**ITGA7 Integrin alpha-7 in Homo sapiens (entries 1 to 158 of 317)**

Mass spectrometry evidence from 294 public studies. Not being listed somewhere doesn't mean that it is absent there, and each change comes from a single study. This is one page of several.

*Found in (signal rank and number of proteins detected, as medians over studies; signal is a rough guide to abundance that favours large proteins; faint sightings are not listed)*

- thoracic aorta: no. 220 of 6800 (1 study)
- temporal artery: no. 170 of 4200 (1 study)
- occipital artery: no. 220 of 4200 (1 study)
- muscle-tendon tissue: no. 280 of 3000 (1 study)
- subcutaneous adipose tissue: no. 300 of 3100 (4 studies, 250 to 610)
- adipocytes: no. 340 of 3700 (2 studies, 250 to 430)
- visceral adipose tissue: no. 270 of 2300 (3 studies, 240 to 350)
- colon submucosa/wall: no. 370 of 3000 (1 study)
- gastric tumor stroma: no. 270 of 1500 (1 study)
- left ventricle: no. 530 of 5000 (5 studies, 520 to 890)
- left atrium: no. 560 of 5300 (1 study)
- astrocytes: no. 570 of 5600 (1 study)
- interventricular septum: no. 560 of 5400 (1 study)
- synovial membrane: no. 660 of 7000 (1 study)
- myocardium: no. 440 of 2800 (1 study)
- infrarenal aorta: no. 410 of 2300 (1 study)
- left ventricle myocardium: no. 440 of 2700 (3 studies, 410 to 580)
- cardiac fibroblasts: no. 560 of 3900 (1 study)
- appendix: no. 410 of 2000 (1 study)
- right atrium: no. 690 of 5200 (2 studies, 680 to 700)
- ARPE-19 cells: no. 950 of 8300 (1 study)
- heart left ventricle: no. 590 of 3100 (5 studies, 260 to 670)
- HSMM-C3 cells: no. 740 of 4100 (1 study)
- femoral artery: no. 700 of 3600 (1 study)
- midbrain organoids: no. 920 of 6300 (1 study)
- urine: no. 590 of 2500 (2 studies, 100 to 1100)
- cultured adipocytes: no. 920 of 6000 (1 study)
- heart: no. 640 of 2800 (5 studies, 440 to 970)
- astrocytes (Homo sapiens with Severe acute respiratory syndrome coronavirus 2): no. 960 of 5600 (1 study)
- breast: no. 910 of 5000 (2 studies, 850 to 970)
- myotubes: no. 650 of 2500 (3 studies, 520 to 1500)
- cardiac microtissue: no. 750 of 3300 (1 study)
- astrocytes (Homo sapiens with Human immunodeficiency virus 1 with Severe acute respiratory syndrome coronavirus 2): no. 1000 of 5600 (1 study)
- trigeminal ganglion: no. 700 of 2300 (1 study)
- right ventricle myocardium: no. 760 of 2600 (1 study)
- carotid atherosclerotic plaque: no. 820 of 3000 (2 studies, 510 to 1100)
- left atrial appendage: no. 700 of 2200 (1 study)
- iris: no. 830 of 2800 (1 study)
- right atrial appendage: no. 1000 of 3900 (1 study)
- coronary artery smooth muscle cells: no. 1000 of 3800 (1 study)
- brown adipocytes: no. 900 of 3100 (1 study)
- dermis: no. 840 of 2500 (2 studies, 710 to 970)
- prostate: no. 860 of 2500 (1 study)
- white matter: no. 1200 of 5200 (2 studies, 240 to 2300)
- substantia nigra: no. 1300 of 5200 (1 study)
- differentiated neural progenitor cells: no. 1400 of 5900 (1 study)
- DKFZ-BT66 cells: no. 1400 of 5700 (1 study)
- nasal mucosa: no. 1300 of 4000 (1 study)
- mammary gland: no. 630 of 950 (1 study)
- uterosacral ligament: no. 610 of 870 (1 study)
- iPSC-derived cardiac cells: no. 1700 of 6800 (1 study)
- transplanted colon organoids: no. 1700 of 6700 (1 study)
- RH36 cells: no. 1400 of 4300 (1 study)
- bone marrow mesenchymal stromal cells: no. 1500 of 4800 (2 studies, 1300 to 1600)
- osteoblasts: no. 1800 of 7100 (1 study)
- induced neurons: no. 1800 of 6700 (4 studies, 1100 to 3300)
- skin: no. 1600 of 5200 (3 studies, 1600 to 2400)
- hepatic stellate cells: no. 1800 of 6400 (1 study)
- cardiac organoids: no. 1600 of 5200 (2 studies, 1100 to 2200)
- patient-derived glioblastoma cells: no. 1500 of 4100 (1 study)
- colon: no. 1200 of 2700 (3 studies, 730 to 1300)
- mitral valve: no. 1300 of 3000 (1 study)
- paraganglioma: no. 1400 of 3500 (1 study)
- synovial fibroblasts: no. 1800 of 6000 (1 study)
- skeletal muscle: no. 1300 of 2800 (10 studies, middle half 1100 to 1400)
- glioblastoma cells: no. 2000 of 6800 (4 studies, 1300 to 4300)
- iPSC-derived astrocytes: no. 2000 of 6800 (4 studies, 1500 to 4300)
- soleus muscle: no. 1700 of 4700 (2 studies, 1400 to 2000)
- hTERT RPE-1 cells: no. 2100 of 7100 (3 studies, 1400 to 3300)
- fibroblastic foci: no. 1300 of 2700 (1 study)
- iPSC-derived retinal pigment epithelium: no. 2200 of 7600 (1 study)
- mural thrombus: no. 1100 of 1700 (1 study)
- olfactory mucosa: no. 1500 of 3300 (1 study)
- outer annulus fibrosus: no. 1000 of 1500 (1 study)
- iPSC-derived astrocytes (Homo sapiens with JC polyomavirus): no. 2300 of 7600 (1 study)
- urinary bladder: no. 1800 of 4600 (1 study)
- COR-L24 cells: no. 2400 of 8500 (1 study)
- meninges: no. 1400 of 2800 (2 studies, 1000 to 1700)
- myoblasts: no. 1400 of 2700 (2 studies, 620 to 2200)
- carotid artery: no. 1300 of 2200 (1 study)
- brain: no. 1900 of 4700 (3 studies, 1600 to 2900)
- adrenal gland: no. 2200 of 6300 (3 studies, 1100 to 2900)
- iPSC-derived neural cells: no. 2500 of 8300 (1 study)
- type 2 skeletal muscle fibers: no. 1200 of 1900 (1 study)
- olfactory bulb: no. 1600 of 3000 (2 studies, 1400 to 1800)
- CA1 region of hippocampus: no. 2100 of 5300 (1 study)
- valve interstitial cells: no. 2500 of 7600 (1 study)
- iPSC-derived cardioids: no. 2000 of 4600 (1 study)
- stem cell-derived cardiomyocyte aggregates: no. 1800 of 4000 (1 study)
- iPSC-derived cardiomyocytes: no. 2300 of 6100 (6 studies, 1100 to 3100)
- brainstem: no. 1900 of 4000 (1 study)
- skeletal muscle fibers: no. 1500 of 2400 (1 study)
- type 1 skeletal muscle fibers: no. 1300 of 1900 (1 study)
- glioma stem cells: no. 2800 of 8500 (2 studies, 2600 to 2900)
- iPSC-derived neurons: no. 2600 of 7500 (4 studies, 2500 to 3000)
- RPE1 cells: no. 2100 of 4600 (3 studies, 1600 to 2500)
- SGBS preadipocytes: no. 1600 of 2600 (1 study)
- aortic valve: no. 1900 of 3800 (1 study)
- retinal pigment epithelium: no. 2700 of 7100 (1 study)
- dentate gyrus: no. 2200 of 4900 (1 study)
- pancreatic neuroendocrine neoplasm: no. 2700 of 7000 (1 study)
- skeletal muscle myotubes: no. 1900 of 3300 (1 study)
- perirhinal cortex: no. 2300 of 4900 (1 study)
- LGG275 astrocytoma cells: no. 2500 of 5300 (1 study)
- cerebral cortex: no. 2600 of 5600 (3 studies, 2400 to 3800)
- colon goblet cells: no. 2800 of 6800 (1 study)
- intestine: no. 1800 of 2600 (1 study)
- iPSC-derived cortical neurons: no. 2400 of 4600 (1 study)
- medulla oblongata: no. 1900 of 2900 (1 study)
- glioblastoma stem cells: no. 2000 of 3400 (1 study)
- granulosa cells: no. 2500 of 5200 (2 studies)
- Merkel cell carcinoma xenograft tumor (Homo sapiens with Mus musculus): no. 3600 of 11000 (1 study)
- iPSC-derived neuronal cells: no. 3100 of 7600 (1 study)
- GSC456 glioblastoma stem cells: no. 3000 of 7000 (1 study)
- prefrontal cortex: no. 3300 of 8500 (1 study)
- entorhinal cortex: no. 2500 of 4800 (1 study)
- fibroblasts: no. 3200 of 7600 (1 study)
- neuroepithelial stem cells: no. 2100 of 3200 (1 study)
- colon mucosa: no. 2400 of 4200 (3 studies, 1500 to 2700)
- hESC-derived organoids: no. 3200 of 7200 (1 study)
- SNU-423 cells: no. 3000 of 6600 (1 study)
- pericytes (Homo sapiens with Severe acute respiratory syndrome coronavirus 2): no. 3100 of 6500 (1 study)
- diffuse intrinsic pontine glioma cells: no. 2200 of 3300 (1 study)
- pancreatic stroma: no. 2800 of 5300 (1 study)
- myoblasts (Homo sapiens with Zika virus): no. 2200 of 3300 (1 study)
- pericytes (Homo sapiens with Human immunodeficiency virus 1 with Severe acute respiratory syndrome coronavirus 2): no. 3100 of 6500 (1 study)
- colorectal tumor: no. 3900 of 10000 (1 study)
- dermal fibroblasts: no. 3000 of 5700 (4 studies, 920 to 4100)
- skull: no. 2800 of 5100 (1 study)
- lung: no. 3100 of 6100 (2 studies, 2100 to 4100)
- pericytes: no. 3200 of 6500 (1 study)
- hippocampus: no. 2700 of 4700 (2 studies, 2600 to 2800)
- melanoma: no. 3400 of 7300 (3 studies, 3300 to 4900)
- kidney: no. 3200 of 6400 (1 study)
- cerebral organoids: no. 3500 of 7500 (3 studies, 3000 to 5100)
- temporal cortex: no. 3000 of 5300 (1 study)
- breast tumor: no. 2600 of 3800 (2 studies, 1900 to 3200)
- MM1 cells: no. 3200 of 5900 (1 study)
- high-grade glioma: no. 2800 of 4600 (1 study)
- frontal cortex: no. 3200 of 5500 (2 studies, 2500 to 3900)
- cortical organoids: no. 3000 of 4900 (2 studies, 2700 to 3400)
- MRC-5 cells: no. 3400 of 5900 (1 study)
- medulloblastoma tumor: no. 4100 of 8300 (1 study)
- skull bone marrow: no. 2900 of 4300 (1 study)
- colon organoids: no. 3900 of 7500 (1 study)
- U2OS cells: no. 4200 of 8700 (3 studies, 4200 to 4700)
- medulloblastoma: no. 4100 of 7700 (2 studies, 4000 to 4200)
- kidney tubulointerstitium: no. 3800 of 6800 (1 study)
- Ewing sarcoma cells: no. 4000 of 7300 (1 study)
- induced pluripotent stem cells: no. 4100 of 7300 (7 studies, 3200 to 4800)
- MRC-5 cells (Homo sapiens with Simian adenovirus Y25 with Severe acute respiratory syndrome coronavirus 2): no. 3700 of 5900 (1 study)
- NCI-H660 cells: no. 4600 of 9500 (1 study)
- DKFZ-BT40 cells: no. 3600 of 5600 (1 study)
- ovarian tumor: no. 4500 of 8900 (1 study)
- LX-2 cells: no. 4100 of 7300 (2 studies, 3900 to 4300)
- iPSC-derived myoblasts: no. 3700 of 5700 (1 study)
- pancreatic islets: no. 4000 of 6900 (1 study)
- exocrine pancreas parenchyma: no. 3700 of 5900 (1 study)